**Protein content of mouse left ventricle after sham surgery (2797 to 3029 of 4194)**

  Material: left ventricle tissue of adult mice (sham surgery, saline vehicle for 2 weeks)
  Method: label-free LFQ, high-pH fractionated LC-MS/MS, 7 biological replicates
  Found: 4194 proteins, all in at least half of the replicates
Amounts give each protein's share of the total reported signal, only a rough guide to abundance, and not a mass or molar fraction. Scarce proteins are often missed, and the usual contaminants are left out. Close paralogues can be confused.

2797. Ctsl Procathepsin L; 6.2 ppm
2798. Mto1 5-taurinomethyluridine-[tRNA] synthase subunit MTO1, mitochondrial; 6.2 ppm
2799. Samd4a Protein Smaug homolog 1; 6.2 ppm
2800. Hs1bp3 HCLS1-binding protein 3; 6.2 ppm
2801. Ppp3r1 Calcineurin subunit B type 1; 6.2 ppm
2802. Itga5 Integrin alpha-5; 6.2 ppm
2803. Rcn1 Reticulocalbin-1; 6.2 ppm
2804. Zpr1 Zinc finger protein ZPR1; 6.2 ppm
2805. Atp6v1f V-type proton ATPase subunit F; 6.1 ppm, detected in 6 of 7
2806. Smarcc2 SWI/SNF complex subunit SMARCC2; 6.1 ppm
2807. Smim12 Small integral membrane protein 12; 6.1 ppm
2808. Q8C3W1 Uncharacterized protein C1orf198 homolog; 6.1 ppm
2809. Enpp4 Bis(5'-adenosyl)-triphosphatase enpp4; 6.1 ppm
2810. Rab35 Ras-related protein Rab-35; 6.1 ppm
2811. Mtrf1l Peptide chain release factor 1-like, mitochondrial; 6.1 ppm
2812. Tsn Translin; 6.1 ppm
2813. Srp19 Signal recognition particle 19 kDa protein; 6.1 ppm
2814. Vps4b Vacuolar protein sorting-associated protein 4B; 6.1 ppm
2815. Mien1 Migration and invasion enhancer 1; 6.1 ppm
2816. Atg7 Ubiquitin-like modifier-activating enzyme ATG7; 6.1 ppm
2817. Psme3 Proteasome activator complex subunit 3; 6.1 ppm
2818. Tsnax Translin-associated protein X; 6.1 ppm
2819. Pars2 Probable proline--tRNA ligase, mitochondrial; 6.1 ppm
2820. Jak1 Tyrosine-protein kinase JAK1; 6.1 ppm
2821. Xpo7 Exportin-7; 6 ppm, detected in 6 of 7
2822. Dsc2 Desmocollin-2; 6 ppm
2823. Scarb2 Lysosome membrane protein 2; 6 ppm
2824. Epm2aip1 EPM2A-interacting protein 1; 6 ppm
2825. Apom Apolipoprotein M; 6 ppm
2826. Postn Periostin; 6 ppm
2827. Abhd12 Lysophosphatidylserine lipase ABHD12; 6 ppm
2828. Eif2b5 Translation initiation factor eIF2B subunit epsilon; 6 ppm, detected in 6 of 7
2829. Fundc1 FUN14 domain-containing protein 1; 6 ppm
2830. Lsm7 U6 snRNA-associated Sm-like protein LSm7; 6 ppm
2831. Mocs1 Molybdenum cofactor biosynthesis protein 1; 6 ppm
2832. Lgalsl Galectin-related protein; 6 ppm
2833. Dmpk Myotonin-protein kinase; 6 ppm
2834. Gns N-acetylglucosamine-6-sulfatase; 6 ppm
2835. Nudt21 Cleavage and polyadenylation specificity factor subunit 5; 6 ppm
2836. Cad Multifunctional protein CAD; 5.9 ppm
2837. Cdc42ep1 Cdc42 effector protein 1; 5.9 ppm
2838. Ifit3 Interferon-induced protein with tetratricopeptide repeats 3; 5.9 ppm
2839. Mief1 Mitochondrial dynamics protein MID51; 5.9 ppm
2840. Atp1a4 Sodium/potassium-transporting ATPase subunit alpha-4; 5.9 ppm
2841. Pitpnm2 Membrane-associated phosphatidylinositol transfer protein 2; 5.9 ppm, detected in 4 of 7
2842. Borcs5 BLOC-1-related complex subunit 5; 5.9 ppm
2843. Ptgfrn Prostaglandin F2 receptor negative regulator; 5.9 ppm
2844. Itgav Integrin alpha-V; 5.9 ppm
2845. Borcs7 BLOC-1-related complex subunit 7; 5.9 ppm, detected in 6 of 7
2846. Bag5 BAG family molecular chaperone regulator 5; 5.9 ppm
2847. Trim47 E3 ubiquitin-protein ligase TRIM47; 5.9 ppm
2848. Zer1 Protein zer-1 homolog; 5.9 ppm, detected in 4 of 7
2849. Ccz1 Vacuolar fusion protein CCZ1 homolog; 5.9 ppm
2850. Dcxr L-xylulose reductase; 5.9 ppm
2851. Rhob Rho-related GTP-binding protein RhoB; 5.8 ppm
2852. Gnb3 Guanine nucleotide-binding protein G(I)/G(S)/G(T) subunit beta-3; 5.8 ppm
2853. Gstt3 Glutathione S-transferase theta-3; 5.8 ppm
2854. Dnajb12 DnaJ homolog subfamily B member 12; 5.8 ppm
2855. TCAIM T-cell activation inhibitor, mitochondrial; 5.8 ppm
2856. Txnip Thioredoxin-interacting protein; 5.8 ppm
2857. Thumpd1 THUMP domain-containing protein 1; 5.8 ppm
2858. Cutc Copper homeostasis protein cutC homolog; 5.8 ppm
2859. Hexb Beta-hexosaminidase subunit beta; 5.8 ppm
2860. Rasa3 Ras GTPase-activating protein 3; 5.8 ppm, detected in 5 of 7
2861. Map1b Microtubule-associated protein 1B; 5.8 ppm
2862. Prkacb cAMP-dependent protein kinase catalytic subunit beta; 5.8 ppm
2863. Kcmf1 E3 ubiquitin-protein ligase KCMF1; 5.8 ppm
2864. Sf3a3 Splicing factor 3A subunit 3; 5.8 ppm
2865. Trappc5 Trafficking protein particle complex subunit 5; 5.8 ppm
2866. Gpt2 Alanine aminotransferase 2; 5.8 ppm
2867. Ubap2 Ubiquitin-associated protein 2; 5.8 ppm
2868. Thtpa Thiamine-triphosphatase; 5.8 ppm
2869. Eif2b1 Translation initiation factor eIF2B subunit alpha; 5.8 ppm, detected in 6 of 7
2870. Uaca Uveal autoantigen with coiled-coil domains and ankyrin repeats; 5.8 ppm
2871. Dip2b Disco-interacting protein 2 homolog B; 5.7 ppm
2872. Emc7 Endoplasmic reticulum membrane protein complex subunit 7; 5.7 ppm
2873. Srsf4 Serine/arginine-rich splicing factor 4; 5.7 ppm
2874. Thyn1 Thymocyte nuclear protein 1; 5.7 ppm
2875. Bod1 Biorientation of chromosomes in cell division protein 1; 5.7 ppm, detected in 6 of 7
2876. Sik3 Serine/threonine-protein kinase SIK3; 5.7 ppm
2877. Adi1 Acireductone dioxygenase; 5.7 ppm, detected in 6 of 7
2878. Commd7 COMM domain-containing protein 7; 5.7 ppm, detected in 4 of 7
2879. Hspa12a Heat shock 70 kDa protein 12A; 5.7 ppm
2880. Scn5a Sodium channel protein type 5 subunit alpha; 5.7 ppm
2881. Nme3 Nucleoside diphosphate kinase 3; 5.6 ppm
2882. Fkbp15 FK506-binding protein 15; 5.6 ppm
2883. Mapk12 Mitogen-activated protein kinase 12; 5.6 ppm
2884. Nmi N-myc-interactor; 5.6 ppm, detected in 4 of 7
2885. Parp1 Poly [ADP-ribose] polymerase 1; 5.6 ppm
2886. Exoc4 Exocyst complex component 4; 5.6 ppm
2887. Dhx29 ATP-dependent RNA helicase DHX29; 5.6 ppm
2888. Tbce Tubulin-specific chaperone E; 5.6 ppm
2889. Zc3h14 Zinc finger CCCH domain-containing protein 14; 5.6 ppm, detected in 6 of 7
2890. Cope Coatomer subunit epsilon; 5.6 ppm
2891. Gabarapl2 Gamma-aminobutyric acid receptor-associated protein-like 2; 5.6 ppm, detected in 6 of 7
2892. Pex39 Peroxisomal biogenesis factor 39; 5.6 ppm
2893. Ikbkg NF-kappa-B essential modulator; 5.6 ppm
2894. Map1lc3b Microtubule-associated protein 1 light chain 3 beta; 5.6 ppm
2895. Tmem177 Transmembrane protein 177; 5.6 ppm
2896. Stt3b Dolichyl-diphosphooligosaccharide--protein glycosyltransferase subunit STT3B; 5.6 ppm
2897. Fhl3 Four and a half LIM domains protein 3; 5.6 ppm
2898. Rela Transcription factor p65; 5.6 ppm
2899. Eral1 GTPase Era, mitochondrial; 5.5 ppm, detected in 6 of 7
2900. Map4k4 Mitogen-activated protein kinase kinase kinase kinase 4; 5.5 ppm
2901. Nup54 Nuclear pore complex protein Nup54; 5.5 ppm
2902. Ugdh UDP-glucose 6-dehydrogenase; 5.5 ppm, detected in 6 of 7
2903. Yy1 Transcriptional repressor protein YY1; 5.5 ppm
2904. Gdpd1 Lysophospholipase D GDPD1; 5.5 ppm
2905. Snrpa1 U2 small nuclear ribonucleoprotein A'; 5.5 ppm
2906. Dcaf11 DDB1- and CUL4-associated factor 11; 5.5 ppm
2907. Tor1aip2 Torsin-1A-interacting protein 2; 5.5 ppm
2908. Atg16l1 Autophagy-related protein 16-1; 5.5 ppm
2909. Bst2 Bone marrow stromal antigen 2; 5.5 ppm
2910. S100a16 Protein S100-A16; 5.5 ppm
2911. Prmt5 Protein arginine N-methyltransferase 5; 5.5 ppm
2912. Ntn1 Netrin-1; 5.5 ppm
2913. Isyna1 Inositol-3-phosphate synthase 1; 5.5 ppm
2914. Mcl1 Induced myeloid leukemia cell differentiation protein Mcl-1 homolog; 5.5 ppm
2915. Nmral1 NmrA-like family domain-containing protein 1; 5.5 ppm, detected in 6 of 7
2916. Fbln1 Fibulin-1; 5.5 ppm
2917. Uba5 Ubiquitin-like modifier-activating enzyme 5; 5.4 ppm
2918. Ccdc6 Coiled-coil domain-containing protein 6; 5.4 ppm
2919. Slc25a10 Mitochondrial dicarboxylate carrier; 5.4 ppm
2920. Htatsf1 17S U2 SnRNP complex component HTATSF1; 5.4 ppm, detected in 6 of 7
2921. D17h6s53e Uncharacterized protein C6orf47 homolog; 5.4 ppm
2922. Usp24 Ubiquitin carboxyl-terminal hydrolase 24; 5.4 ppm
2923. Snrnp200 U5 small nuclear ribonucleoprotein 200 kDa helicase; 5.4 ppm
2924. Rabep2 Rab GTPase-binding effector protein 2; 5.4 ppm
2925. Dynlt1 Dynein light chain Tctex-type 1; 5.4 ppm
2926. Mrps18c Small ribosomal subunit protein bS18m; 5.4 ppm
2927. Abcc1 Multidrug resistance-associated protein 1; 5.4 ppm
2928. Pik3r1 Phosphatidylinositol 3-kinase regulatory subunit alpha; 5.4 ppm
2929. Elp1 Elongator complex protein 1; 5.4 ppm
2930. Ldah Lipid droplet-associated hydrolase; 5.4 ppm
2931. Cenpe Centromere-associated protein E; 5.4 ppm, detected in 5 of 7
2932. Prpf8 Pre-mRNA-processing-splicing factor 8; 5.4 ppm
2933. Rcc2 Protein RCC2; 5.4 ppm
2934. Mup2 Major urinary protein 2; 5.4 ppm
2935. Coq10b Coenzyme Q-binding protein COQ10 homolog B, mitochondrial; 5.3 ppm
2936. Gnl1 Guanine nucleotide-binding protein-like 1; 5.3 ppm
2937. Mob1b/Mob1a MOB kinase activator 1B; 5.3 ppm
2938. Ciao3 Cytosolic iron-sulfur assembly component 3; 5.3 ppm
2939. Pm20d1 N-fatty-acyl-amino acid synthase/hydrolase PM20D1; 5.3 ppm
2940. Mrm2 rRNA methyltransferase 2, mitochondrial; 5.3 ppm
2941. Tmem30a Cell cycle control protein 50A; 5.3 ppm
2942. Coq4 Ubiquinone biosynthesis protein COQ4 homolog, mitochondrial; 5.3 ppm, detected in 5 of 7
2943. Eef1akmt1 EEF1A lysine methyltransferase 1; 5.3 ppm
2944. Sart3 Spliceosome associated factor 3, U4/U6 recycling protein; 5.3 ppm
2945. Serpina10 Protein Z-dependent protease inhibitor; 5.3 ppm
2946. Adam10 Disintegrin and metalloproteinase domain-containing protein 10; 5.3 ppm, detected in 6 of 7
2947. Gtf2i General transcription factor II-I; 5.3 ppm
2948. Sumo1 Small ubiquitin-related modifier 1; 5.3 ppm
2949. Rras Ras-related protein R-Ras; 5.3 ppm
2950. Sdf2 Stromal cell-derived factor 2; 5.3 ppm, detected in 6 of 7
2951. Uqcc1 Ubiquinol-cytochrome c reductase complex assembly factor 1; 5.3 ppm, detected in 6 of 7
2952. M6pr Cation-dependent mannose-6-phosphate receptor; 5.3 ppm
2953. Ubfd1 Ubiquitin domain-containing protein UBFD1; 5.3 ppm
2954. Snapin SNARE-associated protein Snapin; 5.2 ppm
2955. Dynlt3 Dynein light chain Tctex-type 3; 5.2 ppm, detected in 5 of 7
2956. Golga1 Golgin subfamily A member 1; 5.2 ppm
2957. Clcc1 Chloride channel CLIC-like protein 1; 5.2 ppm
2958. Thbd Thrombomodulin; 5.2 ppm
2959. Ogfr Opioid growth factor receptor; 5.2 ppm
2960. Vps35l VPS35 endosomal protein-sorting factor-like; 5.2 ppm
2961. Ankrd17 Ankyrin repeat domain-containing protein 17; 5.2 ppm
2962. Atp2c1 Calcium-transporting ATPase type 2C member 1; 5.1 ppm, detected in 5 of 7
2963. Cd59a CD59A glycoprotein; 5.1 ppm
2964. Gucy1a1 Guanylate cyclase soluble subunit alpha-1; 5.1 ppm
2965. Cav2 Caveolin-2; 5.1 ppm
2966. Ccdc43 Coiled-coil domain-containing protein 43; 5.1 ppm
2967. Lemd2 LEM domain-containing protein 2; 5.1 ppm
2968. Kif1b Kinesin-like protein KIF1B; 5.1 ppm
2969. Slc25a34 Solute carrier family 25 member 34; 5.1 ppm
2970. S100a8 Protein S100-A8; 5.1 ppm, detected in 4 of 7
2971. Ppp1r14b Protein phosphatase 1 regulatory subunit 14B; 5.1 ppm
2972. Rftn1 Raftlin; 5.1 ppm
2973. Cryl1 Lambda-crystallin homolog; 5.1 ppm
2974. Psmf1 Proteasome inhibitor PI31 subunit; 5.1 ppm
2975. Armc10 Armadillo repeat-containing protein 10; 5.1 ppm
2976. Ddi2 Protein DDI1 homolog 2; 5.1 ppm
2977. Ddx42 ATP-dependent RNA helicase DDX42; 5.1 ppm
2978. Plbd2 Putative phospholipase B-like 2; 5.1 ppm, detected in 6 of 7
2979. Cnst Consortin; 5.1 ppm
2980. Pdcd6 Programmed cell death protein 6; 5 ppm
2981. Wdr13 WD repeat-containing protein 13; 5 ppm
2982. Exoc5 Exocyst complex component 5; 5 ppm
2983. Elmo1 Engulfment and cell motility protein 1; 5 ppm
2984. Phykpl 5-phosphohydroxy-L-lysine phospho-lyase; 5 ppm
2985. Ubr3 E3 ubiquitin-protein ligase UBR3; 5 ppm
2986. Chid1 Chitinase domain-containing protein 1; 5 ppm
2987. Timm17a Mitochondrial import inner membrane translocase subunit Tim17-A; 5 ppm
2988. Klhl31 Kelch-like protein 31; 5 ppm
2989. Hmgcs2 Hydroxymethylglutaryl-CoA synthase, mitochondrial; 5 ppm, detected in 6 of 7
2990. Inmt Indolethylamine N-methyltransferase; 5 ppm, detected in 5 of 7
2991. Abhd16a Phosphatidylserine lipase ABHD16A; 5 ppm
2992. Tbcc Tubulin-specific chaperone C; 5 ppm
2993. Cdk5rap3 CDK5 regulatory subunit-associated protein 3; 5 ppm
2994. Tacc3 Transforming acidic coiled-coil-containing protein 3; 5 ppm
2995. Prrc2a Protein PRRC2A; 5 ppm
2996. Adprh ADP-ribosylhydrolase ARH1; 5 ppm
2997. Osbpl8 Oxysterol-binding protein-related protein 8; 5 ppm
2998. Dnajb2 DnaJ homolog subfamily B member 2; 5 ppm
2999. Nfix Nuclear factor 1 X-type; 5 ppm
3000. Gna13 Guanine nucleotide-binding protein subunit alpha-13; 4.9 ppm
3001. Rpe Ribulose-phosphate 3-epimerase; 4.9 ppm, detected in 4 of 7
3002. Safb Scaffold attachment factor B1; 4.9 ppm
3003. Bles03 UPF0696 protein C11orf68 homolog; 4.9 ppm, detected in 6 of 7
3004. Ece1 Endothelin-converting enzyme 1; 4.9 ppm
3005. Syne3 Nesprin-3; 4.9 ppm, detected in 6 of 7
3006. Gmds GDP-mannose 4,6 dehydratase; 4.9 ppm
3007. Ilkap Integrin-linked kinase-associated serine/threonine phosphatase 2C; 4.9 ppm
3008. Mthfs 5-formyltetrahydrofolate cyclo-ligase; 4.9 ppm, detected in 6 of 7
3009. Gosr1 Golgi SNAP receptor complex member 1; 4.9 ppm
3010. Arvcf Splicing regulator ARVCF; 4.9 ppm
3011. Art1 GPI-linked NAD(P)(+)--arginine ADP-ribosyltransferase 1; 4.9 ppm, detected in 6 of 7
3012. Ube2f NEDD8-conjugating enzyme UBE2F; 4.9 ppm
3013. F9 Coagulation factor IX; 4.9 ppm
3014. Borcs6 BLOC-1-related complex subunit 6; 4.9 ppm
3015. Osbpl6 Oxysterol-binding protein-related protein 6; 4.9 ppm, detected in 6 of 7
3016. Stat5a Signal transducer and activator of transcription 5A; 4.9 ppm
3017. Lsm8 U6 snRNA-associated Sm-like protein LSm8; 4.9 ppm
3018. Gclc Glutamate--cysteine ligase catalytic subunit; 4.9 ppm
3019. Gopc Golgi-associated PDZ and coiled-coil motif-containing protein; 4.9 ppm
3020. Thap4 Peroxynitrite isomerase THAP4; 4.9 ppm
3021. Sf3b3 Splicing factor 3B subunit 3; 4.8 ppm
3022. Bsdc1 BSD domain-containing protein 1; 4.8 ppm
3023. Pabpn1 Polyadenylate-binding protein 2; 4.8 ppm
3024. Mocs3 Adenylyltransferase and sulfurtransferase MOCS3; 4.8 ppm
3025. Irgq Immunity-related GTPase family Q protein; 4.8 ppm
3026. Mrm3 rRNA methyltransferase 3, mitochondrial; 4.8 ppm
3027. Zw10 Centromere/kinetochore protein zw10 homolog; 4.8 ppm
3028. Coa5 Cytochrome c oxidase assembly factor 5; 4.8 ppm, detected in 6 of 7
3029. Cog5 Conserved oligomeric Golgi complex subunit 5; 4.8 ppm